# Mus musculus Lysine-specific demethylase 6B (Kdm6b)

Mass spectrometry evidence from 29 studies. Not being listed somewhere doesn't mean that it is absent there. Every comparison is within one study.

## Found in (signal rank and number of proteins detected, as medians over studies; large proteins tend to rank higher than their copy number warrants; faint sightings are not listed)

- T-cell blasts [no. 2400 of 4100 (1 study)]
- activated CD4+ T cells [no. 2700 of 4600 (2 studies, 2500 to 2900)]
- Th2 cells [no. 3900 of 7200 (1 study)]
- CD4+ T cells [no. 3900 of 6600 (2 studies, 3900 to 4000)]
- CD8+ T cells [no. 4100 of 6800 (1 study)]
- embryonic stem cells [no. 4000 of 6100 (5 studies, 1000 to 4300)]
- embryo head [no. 4900 of 7400 (1 study)]

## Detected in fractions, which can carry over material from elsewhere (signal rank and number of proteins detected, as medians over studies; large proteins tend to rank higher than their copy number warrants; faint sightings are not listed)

- embryonic stem cells, chromatin [no. 1700 of 7900 (1 study)]
- pluripotent stem cells, chromatin [no. 1600 of 5600 (1 study)]

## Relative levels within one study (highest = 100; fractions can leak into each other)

- kidney 100

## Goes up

- primary B cells from mouse lymph nodes | activated vs naive | quantified only in Activated control (n=3)
- B cells purified from lymph nodes of adult C57BL/6 mice | anti-IgM (40 h) vs naive | quantified only in IgM (n=3)
- B cells purified from lymph nodes of adult C57BL/6 mice | anti-IgM + anti-CD40 (40 h) vs naive | quantified only in IgM + CD40 (n=3)
- B cells purified from lymph nodes of adult C57BL/6 mice | anti-IgM + anti-CD40 + IL-4 (40 h) vs naive | quantified only in IgM + CD40 + IL-4 (n=3)
- B cells purified from lymph nodes of adult C57BL/6 mice | anti-IgM + IL-4 (40 h) vs naive | quantified only in IgM + IL-4 (n=3)
- primary CD4+ T cells from mice transduced with an empty vector | CD3/CD28 activation for 24 h vs non-stimulated, empty vector | 4.1x (n=4)
- primary CD4+ T cells from mice transduced with an empty vector | CD3/CD28 activation for 48 h vs non-stimulated, empty vector | 2.5x (n=4)
- CD8+ T cells from wild-type mice | CD3/CD28 stimulation for 48 h vs not stimulated, Foxk1 knockout | 3.3x (n=4)
- in vitro activated cytotoxic T lymphocytes from mouse, maintained in IL-2 | 4.5 h anti-CD3 restimulation vs IL-2 only, wild type | 4x (n=4)
- in vitro activated cytotoxic T lymphocytes from mouse, maintained in IL-2 | 4.5 h anti-CD3 restimulation vs IL-2 only, Usp30 knockout | 3.2x (n=4)
- cytotoxic CD8+ T cells (CTL) generated in culture from P14 TCR-transgenic mouse lymphocytes | TCR restimulation (4 h) vs unstimulated | 53x (n=3)
- mouse cytotoxic T lymphocytes (CD8+ effector T cells) expanded in culture | anti-CD3 restimulation (4.5 h) vs IL-2 maintained unstimulated, both untreated | 12x (n=4)
- chromatin purified by SPACE from 46C mouse embryonic stem cells | 2i + LIF medium vs serum + LIF medium | 1.5x (n=2)
- mouse Hepa1-6 hepatoma cells | 6-AN/Cys@ZIF-8 (24 h) vs untreated | 1.6x (n=4)
- neutrophils differentiated from mouse Hoxb8 cells for 4 days vs mouse Hoxb8 cell-derived progenitors, before differentiation | day 4 neutrophils vs day 0 progenitors, control cells | quantified only in d4 control (n=3)
- MutuDC dendritic cell line from mouse | CpG vs mock | quantified only in CpG (n=3)

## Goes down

- in vitro activated cytotoxic T lymphocytes from mouse, maintained in IL-2 | cycloheximide vs none, during 4.5 h anti-CD3 restimulation, wild type | 9.6x (n=4)
- in vitro activated cytotoxic T lymphocytes from mouse, maintained in IL-2 | cycloheximide vs none, during 4.5 h anti-CD3 restimulation, Usp30 knockout | 3.6x (n=4)
- mouse cytotoxic T lymphocytes (CD8+ effector T cells) expanded in culture | doxycycline (4.5 h) vs untreated, both restimulated with anti-CD3 | 2.6x (n=4)
- mouse embryonic fibroblasts and early iPSC colonies during reprogramming with Yamanaka factors | CYLD-deficient vs wild-type, day 4 of reprogramming | 2.2x (n=3)
- in vitro polarised CD4+ T cells from spleen and lymph nodes of mice | pathogenic Th2 (TSLP + anti-GITR) vs classical Th2 polarisation, in HDAC1 knockout cells | 1.8x (n=4)

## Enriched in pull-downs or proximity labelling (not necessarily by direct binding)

- anti-mAID pull-downs from nuclear extracts of mouse embryonic stem cells with endogenous BRD2-mAID-V5 | BRD2 (anti-mAID) pull-down vs IgG control | quantified only in BRD2 pull-down (n=3)

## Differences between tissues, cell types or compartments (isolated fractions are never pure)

- Mus musculus membranes | lung vs liver | 35x lower (n=3)

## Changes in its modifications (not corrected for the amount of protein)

- T639 phosphorylation (Q5NCY0): mouse Ba/F3 pro-B cells expressing JAK2 | EPO vs untreated, wild-type JAK2 | quantified only in WT EPO (n=4)